== Arabidopsis thaliana At4g37820 (Transmembrane protein) ==

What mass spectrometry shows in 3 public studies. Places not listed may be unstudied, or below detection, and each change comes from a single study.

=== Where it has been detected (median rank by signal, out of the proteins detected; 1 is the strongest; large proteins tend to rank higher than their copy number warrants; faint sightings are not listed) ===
whole plant | #2700 of 10000 (1 study)

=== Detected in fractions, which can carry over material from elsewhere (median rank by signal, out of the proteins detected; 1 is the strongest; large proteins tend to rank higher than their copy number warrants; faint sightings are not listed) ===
root, plasma membrane | #960 of 4800 (1 study)

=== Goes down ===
seeds of Arabidopsis thaliana accession Cvi-0 vs seeds of Arabidopsis thaliana accession Col-0 | Cvi-0 vs Col-0, imbibed seeds, polysomal fraction | 3.4× (n=3)